Proteins of human peripheral blood leukocytes from healthy people and patients with chronic kidney or cardiovascular disease (1 to 439 of 878)

White blood cells were isolated from human peripheral blood by lysing the red cells, then their proteins were extracted, digested with trypsin and measured by label-free LC-MS/MS. Donors included healthy controls and patients at different stages of chronic kidney disease and with atherosclerotic cardiovascular disease, and all donors are considered together here. Neutrophils are the most numerous white cells in blood, so their proteins are expected to weigh heavily in such a preparation.

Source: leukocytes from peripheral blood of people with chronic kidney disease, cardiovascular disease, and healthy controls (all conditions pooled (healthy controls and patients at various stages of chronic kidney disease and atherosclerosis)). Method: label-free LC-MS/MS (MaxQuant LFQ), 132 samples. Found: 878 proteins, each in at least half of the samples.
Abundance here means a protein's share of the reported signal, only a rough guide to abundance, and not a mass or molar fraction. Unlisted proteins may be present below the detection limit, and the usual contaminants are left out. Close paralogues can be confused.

S100A9 [P06702]: 8%; LTF [B2MV14]: 5.4%; S100A8 [P05109]: 4.7%; MPO [P05164]: 3.4%; FLNA [P21333]: 2.8%; DEFA1 [P59665]: 2.8%; TLN1 [Q9Y490]: 2.3%; MYH9 [P35579]: 2.2%.
H4C1 [P62805]: 1.6%; ACTC1/ACTG2/ACTA2 [P68032]: 1.2%; H2BC14/H2BC15/H2BC9 [Q99879]: 1.2%; GLUL [P15104]: 1.1%, detected in 131 of 132; GAPDH [P04406]: 1.1%; LCP1 [P13796]: 0.99%; CTSG [P08311]: 0.98%; THBS1 [P07996]: 0.93%.
ACTN1 [P12814]: 0.79%; VIM [P08670]: 0.77%; PRTN3 [P24158]: 0.76%; ANXA1 [P04083]: 0.72%; VCL [P18206]: 0.71%; AZU1 [P20160]: 0.69%; PFN1 [P07737]: 0.67%; PPBP [P02775]: 0.66%.
H2AC14/H2AC12/H2AC6/… [Q99878]: 0.66%; LCN2 [P80188]: 0.62%; PKM [P14618]: 0.61%; MMP9 [P14780]: 0.5%; TMSB4X [P62328]: 0.5%; GSN [P06396]: 0.49%; PRG2 [P13727]: 0.48%; EPX [P11678]: 0.48%.
ENO1 [P06733]: 0.48%; ELANE [P08246]: 0.45%; CFL1 [P23528]: 0.43%; PF4 [P02776]: 0.43%; ITGA2B [P08514]: 0.42%; LYZ [P61626]: 0.39%; TUBA1B [P68363]: 0.39%; YWHAZ [P63104]: 0.37%.
TKT [P29401]: 0.36%; CAT [P04040]: 0.35%; H1-3 [P16402]: 0.35%; TUBB4B/TUBB4A [P68371]: 0.34%; ZYX [Q15942]: 0.31%; FERMT3 [Q86UX7]: 0.31%; MSN [P26038]: 0.3%; TAGLN2 [P37802]: 0.3%.
CORO1A [P31146]: 0.29%; ARHGDIB [P52566]: 0.29%; CAP1 [Q01518]: 0.29%; PGK1 [P00558]: 0.24%; HMGB1/HMGB1P1 [P09429]: 0.24%; ITGAM [P11215]: 0.24%; ALDOA [P04075]: 0.24%; RNASE3 [P12724]: 0.24%.
HSPA8 [P11142]: 0.23%; SLC4A1 [P02730]: 0.23%; PPIA [P62937]: 0.22%; ANXA3 [P12429]: 0.22%; ITGB3 [P05106]: 0.21%; BPI [P17213]: 0.21%; RNASE2 [P10153]: 0.21%; HSPA1B/HSPA1A [P0DMV9]: 0.2%.
H3-3A [P84243]: 0.2%, detected in 131 of 132; MYL12A [P19105]: 0.2%; ANXA6 [P08133]: 0.2%; TPI1 [P60174]: 0.2%; GPI [P06744]: 0.2%; HMGB2 [P26583]: 0.19%; TALDO1 [P37837]: 0.19%; MNDA [P41218]: 0.19%.
ACTN4 [O43707]: 0.19%; CALM2 [B4DJ51]: 0.18%; RAC2 [B1AH77]: 0.18%; CLC [Q05315]: 0.18%; LDHA [P00338]: 0.17%; PGD [P52209]: 0.17%; ACTR3 [P61158]: 0.17%; TUBB1 [Q9H4B7]: 0.16%.
GSTP1 [P09211]: 0.16%; PDLIM1 [O00151]: 0.16%; CSE1L [P55060]: 0.16%, detected in 111 of 132; HP/HPR [P00738]: 0.16%; ITGB2 [P05107]: 0.16%; WDR1 [O75083]: 0.15%; S100A12 [P80511]: 0.15%; P4HB [P07237]: 0.15%.
G6PD [P11413]: 0.15%; STOM [P27105]: 0.14%; S100A4 [P26447]: 0.14%; SPTB [P11277]: 0.14%; VASP [P50552]: 0.14%; A8K2L4 (cDNA FLJ76079, highly similar to Homo sapiens lymphocyte-specific protein 1 (LSP1), mRNA): 0.14%; SPTA1 [P02549]: 0.14%; ARPC2 [O15144]: 0.13%.
GCA [P28676]: 0.13%; TPM4 [P67936]: 0.13%; CALR [P27797]: 0.13%; HBD [P02042]: 0.13%; HNRNPA2B1 [P22626]: 0.13%; PGLYRP1 [O75594]: 0.13%; PGAM1 [P18669]: 0.13%; RAP1B/RAP1BL [P61224]: 0.13%.
EEF1A1 [P68104]: 0.13%; PRDX2 [P32119]: 0.12%; H1-5 [P16401]: 0.12%; IQGAP1 [P46940]: 0.12%; LTA4H [P09960]: 0.12%; PDIA3 [P30101]: 0.12%; F13A1 [P00488]: 0.12%; CAVIN2 [O95810]: 0.11%.
APOA1 [P02647]: 0.11%; ACTR2 [P61160]: 0.11%; RPS27A [P62979]: 0.11%; SERPINB1 [P30740]: 0.11%; HSPA5 [P11021]: 0.1%; PYGL [P06737]: 0.1%; MMP8 [P22894]: 0.1%; ATP5F1B [P06576]: 0.1%.
MMRN1 [Q13201]: 0.1%; CANX [P27824]: 0.1%; LDHB [P07195]: 0.1%; GNAI2 [P04899]: 0.1%; S100P [P25815]: 0.097%; CLTC [Q00610]: 0.096%; PPIB [P23284]: 0.094%; PRDX5 [P30044]: 0.094%.
LTBP1 [Q14766]: 0.092%; APOC3 [P02656]: 0.092%, detected in 128 of 132; ARPC1B [O15143]: 0.091%; CLIC1 [O00299]: 0.09%; RTN4 [Q9NQC3]: 0.088%; LMNB1 [P20700]: 0.087%; A8K008 (Ig-like domain-containing protein): 0.087%; TXN [P10599]: 0.086%.
BIN2 [Q9UBW5]: 0.086%; GDI2 [P50395]: 0.084%; ARHGDIA [P52565]: 0.084%; PLEK [P08567]: 0.082%; HSP90AB1 [P08238]: 0.082%; VCP [P55072]: 0.081%; NME2/NME2P1 [P22392]: 0.08%; TUBB [P07437]: 0.08%.
ARF1/ARF3 [P84077]: 0.078%; VAT1 [Q99536]: 0.077%; BASP1 [P80723]: 0.077%; PADI4 [Q9UM07]: 0.076%; HSP90B1 [P14625]: 0.074%; CAPZB [P47756]: 0.073%; SH3BGRL3 [Q9H299]: 0.073%; ILK [Q13418]: 0.072%.
S100A11 [P31949]: 0.07%; RETN [Q9HD89]: 0.07%; CAPN1 [P07384]: 0.07%; PTPRC [P08575]: 0.07%; PRDX6 [P30041]: 0.069%; PSAP [P07602]: 0.069%; HCLS1 [P14317]: 0.068%; ATP5F1A [P25705]: 0.068%.
ARPC5 [O15511]: 0.067%; CA1 [P00915]: 0.066%, detected in 131 of 132; SOD1 [P00441]: 0.066%; CYBB [P04839]: 0.066%; ARPC4 [P59998]: 0.065%; HEL-213 [V9HW34]: 0.064%, detected in 131 of 132; EHD1 [Q9H4M9]: 0.063%; LGALS1 [P09382]: 0.063%.
PNP [P00491]: 0.062%; SPTAN1 [Q13813]: 0.062%; LIMS1 [P48059]: 0.062%; ANXA5 [P08758]: 0.062%; DBNL [Q9UJU6]: 0.06%; EEF2 [P13639]: 0.06%; PLEC [Q15149]: 0.06%; EFHD2 [Q96C19]: 0.059%.
ANK1 [P16157]: 0.059%; HK3 [P52790]: 0.059%; NCF1/NCF1C [P14598]: 0.058%; S100A6 [P06703]: 0.058%; PCBP1 [Q15365]: 0.058%; NAMPT [P43490]: 0.057%; CORO1C [Q9ULV4]: 0.056%; APMAP [Q9HDC9]: 0.055%.
SPARC [P09486]: 0.055%, detected in 131 of 132; YWHAB [P31946]: 0.054%; H2BC21/H2BC3/H2BC17/… [Q16778]: 0.054%, detected in 117 of 132; CEACAM1 [P13688]: 0.054%; OLFM4 [Q6UX06]: 0.054%, detected in 126 of 132; HSP90AA1 [P07900]: 0.053%; CAMP [P49913]: 0.052%, detected in 131 of 132; RAB1B/RAB1C [Q9H0U4]: 0.051%.
RHOA [P61586]: 0.051%; CSTB [P04080]: 0.05%, detected in 130 of 132; CLU [P10909]: 0.05%, detected in 131 of 132; RAB7A [P51149]: 0.05%; HNRNPK [B4DUQ1]: 0.05%; UBA1 [P22314]: 0.049%; CALD1 [Q05682]: 0.049%, detected in 131 of 132; GP1BA [P07359]: 0.048%.
ANXA2/ANXA2P2 [P07355]: 0.048%; CAPZA1 [P52907]: 0.047%; GSTO1 [P78417]: 0.047%; ARPC3 [O15145]: 0.046%; PSME1 [Q06323]: 0.046%; PRG3 [Q9Y2Y8]: 0.045%, detected in 129 of 132; IDH2 [P48735]: 0.044%; MDH2 [P40926]: 0.044%.
LASP1 [Q14847]: 0.044%, detected in 131 of 132; PLIN3 [O60664]: 0.044%; GRN [P28799]: 0.043%; B4E1V0 (cDNA FLJ54839, highly similar to Lactotransferrin): 0.043%, detected in 113 of 132; PARVB [Q9HBI1]: 0.043%, detected in 130 of 132; WIPF1 [O43516]: 0.043%, detected in 122 of 132; CNN2 [Q99439]: 0.042%; NCF2 [A0A024R936]: 0.042%.
CAPG [P40121]: 0.042%; CYRIB [Q9NUQ9]: 0.041%; DYSF [O75923]: 0.041%; PRAM1 [Q96QH2]: 0.041%, detected in 128 of 132; GYG1 [P46976]: 0.04%; MACROH2A1 [O75367]: 0.04%; CHIT1 [Q13231]: 0.04%, detected in 120 of 132; HNRNPC [P07910]: 0.039%.
AHNAK [Q09666]: 0.039%, detected in 129 of 132; SERPINA1 [P01009]: 0.038%; TMOD3 [Q9NYL9]: 0.038%; SPTBN1 [Q01082]: 0.038%; HNRNPU [Q00839]: 0.038%; VWF [P04275]: 0.038%, detected in 130 of 132; GNB2 [P62879]: 0.038%; HNRNPD [Q14103]: 0.038%.
DBI [P07108]: 0.037%; PSMA6 [P60900]: 0.036%, detected in 128 of 132; RNH1 [P13489]: 0.036%; GP1BB [P13224]: 0.035%; EIF4A1 [P60842]: 0.035%; CEACAM8 [P31997]: 0.035%; CAPZA2 [P47755]: 0.034%, detected in 125 of 132; CDA [P32320]: 0.034%, detected in 129 of 132.
OSTF1 [Q92882]: 0.034%; GP9 [P14770]: 0.034%, detected in 130 of 132; COTL1 [Q14019]: 0.034%; PDCD6IP [Q8WUM4]: 0.033%; HNRNPA3 [P51991]: 0.033%; TUBA4A [P68366]: 0.033%; SLC2A1 [P11166]: 0.033%, detected in 123 of 132; TF [P02787]: 0.033%.
CDC42 [P60953]: 0.033%; STIP1 [P31948]: 0.032%; MGAM [O43451]: 0.032%, detected in 116 of 132; ACTG1 [P63261]: 0.032%, detected in 82 of 132; SELP [Q8N1E9]: 0.032%, detected in 129 of 132; PRDX1 [Q06830]: 0.032%; PTPN6 [P29350]: 0.032%; ORM1 [P02763]: 0.032%.
SLC25A5 [P05141]: 0.032%, detected in 128 of 132; COPA [P53621]: 0.031%, detected in 118 of 132; PGM1 [P36871]: 0.03%, detected in 123 of 132; RHOG [P84095]: 0.03%, detected in 130 of 132; CSRP1 [P21291]: 0.03%, detected in 131 of 132; BST1 [Q10588]: 0.03%; ERP29 [P30040]: 0.03%; HLA-A [P04439]: 0.03%.
RAB27A [P51159]: 0.029%, detected in 131 of 132; ANXA11 [P50995]: 0.029%, detected in 129 of 132; HSPD1 [P10809]: 0.029%; HPSE [Q9Y251]: 0.029%, detected in 105 of 132; ARHGAP1 [Q07960]: 0.029%; GP5 [P40197]: 0.028%, detected in 122 of 132; GSR [P00390]: 0.028%; ATP2A3 [Q93084]: 0.028%.
MDH1 [P40925]: 0.028%; VDAC3 [Q9Y277]: 0.028%, detected in 118 of 132; RAB6B [Q9NRW1]: 0.027%, detected in 123 of 132; EEF1D [P29692]: 0.027%; RSU1 [Q15404]: 0.027%, detected in 130 of 132; FKBP1A [P62942]: 0.027%; CAST [P20810]: 0.027%, detected in 131 of 132; ARL8B [Q9NVJ2]: 0.027%, detected in 119 of 132.
UGP2 [Q16851]: 0.027%, detected in 131 of 132; UNC13D [Q70J99]: 0.027%; ANP32A [P39687]: 0.027%, detected in 130 of 132; KPNB1 [Q14974]: 0.026%; IL16 [Q14005]: 0.026%; RAB11B [Q15907]: 0.026%; GLRX [P35754]: 0.026%, detected in 128 of 132; RTN3 [O95197]: 0.026%, detected in 126 of 132.
RAN [P62826]: 0.026%, detected in 129 of 132; PRKCSH [P14314]: 0.026%; SH3BGRL [O75368]: 0.025%; EEF1G [P26641]: 0.025%, detected in 128 of 132; STMN1 [P16949]: 0.025%, detected in 128 of 132; CS [O75390]: 0.024%; MYO1F [O00160]: 0.024%; HNRNPM [P52272]: 0.024%, detected in 130 of 132.
CCT3 [P49368]: 0.024%; PDIA6 [Q15084]: 0.024%; TMPO [P42167]: 0.024%, detected in 130 of 132; XRCC6 [P12956]: 0.024%; SAMHD1 [Q9Y3Z3]: 0.024%, detected in 127 of 132; CCT8 [P50990]: 0.024%; YWHAE [P62258]: 0.024%; HSPE1 [P61604]: 0.023%, detected in 131 of 132.
TCP1 [P17987]: 0.023%; CPNE3 [O75131]: 0.023%, detected in 130 of 132; GANAB [Q14697]: 0.023%; PPP2R1A [P30153]: 0.023%; SEPTIN6 [Q14141]: 0.023%, detected in 129 of 132; ABRACL [Q9P1F3]: 0.023%; SLC25A3 [F8VVM2]: 0.023%, detected in 124 of 132; BLVRB [P30043]: 0.023%.
EIF5A/EIF5AL1 [P63241]: 0.023%; MAPRE1 [Q15691]: 0.023%; XRCC5 [P13010]: 0.022%; ALDOC [P09972]: 0.022%; PSMA7 [O14818]: 0.022%, detected in 126 of 132; MYO18A [Q92614]: 0.022%, detected in 92 of 132; STXBP2 [Q15833]: 0.022%, detected in 130 of 132; H3-7 [Q5TEC6]: 0.022%, detected in 104 of 132.
PFKL [P17858]: 0.022%, detected in 128 of 132; MTPN [P58546]: 0.022%; PARK7 [Q99497]: 0.021%; C6orf25 [B0V023]: 0.021%, detected in 123 of 132; HSPB1 [P04792]: 0.021%, detected in 122 of 132; SERPINB10 [P48595]: 0.021%, detected in 120 of 132; SOD2 [P04179]: 0.02%, detected in 131 of 132; PTPRJ [Q12913]: 0.02%, detected in 131 of 132.
CAND1 [Q86VP6]: 0.02%, detected in 130 of 132; ITGB1 [P05556]: 0.02%, detected in 130 of 132; RCSD1 [Q6JBY9]: 0.02%, detected in 130 of 132; PYCARD [Q9ULZ3]: 0.02%; SNCA [P37840]: 0.02%, detected in 127 of 132; H2AZ2/H2AZ1 [Q71UI9]: 0.02%, detected in 124 of 132; LBR [Q14739]: 0.02%, detected in 129 of 132; SRC [P12931]: 0.02%, detected in 131 of 132.
CHI3L1 [P36222]: 0.02%, detected in 129 of 132; PPP1CA/PPP1CC [P62136]: 0.02%, detected in 130 of 132; NHERF1 [O14745]: 0.019%; PCMT1 [P22061]: 0.019%, detected in 131 of 132; CCT4 [P50991]: 0.019%, detected in 131 of 132; CCT5 [P48643]: 0.019%, detected in 129 of 132; APOBR [Q0VD83]: 0.019%, detected in 125 of 132; PSMA5 [P28066]: 0.018%, detected in 130 of 132.
MYL9 [P24844]: 0.018%, detected in 113 of 132; ANXA4 [P09525]: 0.018%; F5 [P12259]: 0.018%, detected in 127 of 132; CD36 [P16671]: 0.018%, detected in 127 of 132; STAT5B [P51692]: 0.018%, detected in 111 of 132; DDX39B [Q13838]: 0.018%, detected in 128 of 132; RAB14 [P61106]: 0.018%, detected in 120 of 132; RAB5C [P51148]: 0.018%, detected in 122 of 132.
FLOT1 [O75955]: 0.018%, detected in 130 of 132; NPM1 [P06748]: 0.018%, detected in 130 of 132; DMTN [Q08495]: 0.018%, detected in 130 of 132; ICAM3 [P32942]: 0.017%; UBE2N/UBE2NL [P61088]: 0.017%, detected in 127 of 132; LAMP2 [P13473]: 0.017%; PA2G4 [Q9UQ80]: 0.017%, detected in 115 of 132; PEBP1 [P30086]: 0.017%, detected in 128 of 132.
SLC2A3/SLC2A14 [P11169]: 0.017%, detected in 127 of 132; PGLS [O95336]: 0.017%, detected in 129 of 132; ALOX5AP [P20292]: 0.017%, detected in 124 of 132; CCT7 [Q99832]: 0.017%, detected in 131 of 132; LCP2 [Q13094]: 0.017%, detected in 126 of 132; MIF [P14174]: 0.017%, detected in 84 of 132; HP1BP3 [Q5SSJ5]: 0.017%; PTBP1 [P26599]: 0.017%.
FYB [Q05DE9]: 0.017%, detected in 123 of 132; PSMF1 [Q92530]: 0.017%, detected in 130 of 132; ATP6V1A [P38606]: 0.017%; DIAPH1 [O60610]: 0.017%, detected in 130 of 132; CYB5R3 [P00387]: 0.016%, detected in 122 of 132; TUBB8 [Q3ZCM7]: 0.016%, detected in 84 of 132; RAD23B [P54727]: 0.016%, detected in 131 of 132; PAK2 [Q13177]: 0.016%, detected in 130 of 132.
AK2 [P54819]: 0.016%, detected in 122 of 132; GMFG [O60234]: 0.016%, detected in 129 of 132; PABPC1 [P11940]: 0.016%, detected in 130 of 132; ANP32E [Q9BTT0]: 0.016%, detected in 131 of 132; TWF2 [Q6IBS0]: 0.016%, detected in 124 of 132; CTSC [P53634]: 0.016%, detected in 129 of 132; PCBP2 [Q15366]: 0.016%, detected in 127 of 132; HDGF [P51858]: 0.016%, detected in 125 of 132.
PECAM1 [P16284]: 0.016%, detected in 127 of 132; HNRNPH1 [P31943]: 0.016%; TPM1 [P09493]: 0.016%, detected in 126 of 132; HMGA1 [P17096]: 0.016%, detected in 125 of 132; FMNL1 [O95466]: 0.015%, detected in 125 of 132; AP2B1 [P63010]: 0.015%, detected in 130 of 132; GRB2 [P62993]: 0.015%; EZR [P15311]: 0.015%.
FUBP1 [C9JSZ1]: 0.015%, detected in 130 of 132; ACLY [P53396]: 0.015%, detected in 125 of 132; PADI2 [Q9Y2J8]: 0.015%, detected in 125 of 132; EPB41 [P11171]: 0.015%; HNRNPA1 [P09651]: 0.015%; ILF3 [Q12906]: 0.015%, detected in 121 of 132; RAC1/RAC3 [P63000]: 0.015%, detected in 123 of 132; APOA2 [P02652]: 0.015%, detected in 119 of 132.
FHL1 [Q13642]: 0.015%, detected in 105 of 132; TPT1 [P13693]: 0.015%, detected in 129 of 132; MYADM [Q96S97]: 0.014%, detected in 97 of 132; MVP [Q14764]: 0.014%, detected in 125 of 132; IGL@ [Q8N355]: 0.014%, detected in 114 of 132; AHCY [P23526]: 0.014%, detected in 130 of 132; NCL [P19338]: 0.014%, detected in 130 of 132; PTPA [Q15257]: 0.014%, detected in 78 of 132.
CTTN [Q14247]: 0.014%, detected in 131 of 132; CAPNS1 [P04632]: 0.014%, detected in 131 of 132; IST1 [P53990]: 0.014%, detected in 125 of 132; DPYSL2 [Q16555]: 0.014%, detected in 123 of 132; ERH [P84090]: 0.014%, detected in 108 of 132; IGHM [P01871]: 0.013%, detected in 103 of 132; IGHA1 [P01876]: 0.013%, detected in 106 of 132; TPP1 [O14773]: 0.013%, detected in 121 of 132.
CEACAM6 [P40199]: 0.013%, detected in 105 of 132; CCT2 [P78371]: 0.013%, detected in 130 of 132; HABP2 [Q14520]: 0.013%, detected in 117 of 132; STK4 [Q13043]: 0.013%, detected in 130 of 132; GPX1 [P07203]: 0.013%, detected in 118 of 132; PLBD1 [Q6P4A8]: 0.013%, detected in 112 of 132; FCGR3B [O75015]: 0.013%, detected in 126 of 132; GNB1 [P62873]: 0.013%, detected in 131 of 132.
ANP32B [Q92688]: 0.012%, detected in 119 of 132; EHD3 [Q9NZN3]: 0.012%, detected in 121 of 132; STX7 [O15400]: 0.012%, detected in 107 of 132; EPB42 [P16452]: 0.012%, detected in 111 of 132; HADHA [P40939]: 0.012%, detected in 128 of 132; PDIA4 [P13667]: 0.012%, detected in 125 of 132; NAP1L1 [P55209]: 0.012%, detected in 124 of 132; FABP5 [Q01469]: 0.012%, detected in 125 of 132.
ARHGAP45 [Q92619]: 0.012%, detected in 123 of 132; GDI1 [P31150]: 0.012%, detected in 116 of 132; HNRNPR [O43390]: 0.012%, detected in 126 of 132; NCF4 [Q15080]: 0.012%, detected in 116 of 132; COX6B1 [P14854]: 0.012%, detected in 124 of 132; TCN1 [P20061]: 0.012%, detected in 129 of 132; CYCS [P99999]: 0.012%, detected in 104 of 132.

Hemoglobin beta is the largest single protein share (8.7% of the signal), ahead of neutrophil granule and cytosolic proteins such as S100-A9, S100-A8, lactotransferrin, myeloperoxidase, neutrophil defensin 1, cathepsin G, azurocidin and neutrophil elastase. Eosinophil peroxidase and bone marrow proteoglycan point to eosinophils. The hemoglobin chains come from red cells left after lysis, so the preparation is not pure leukocytes. Platelet proteins (platelet factor 4, platelet basic protein, thrombospondin-1, integrin alpha-IIb) and plasma albumin and fibrinogen show that platelets and plasma were carried over as well. The values are shares of the total signal, not absolute amounts.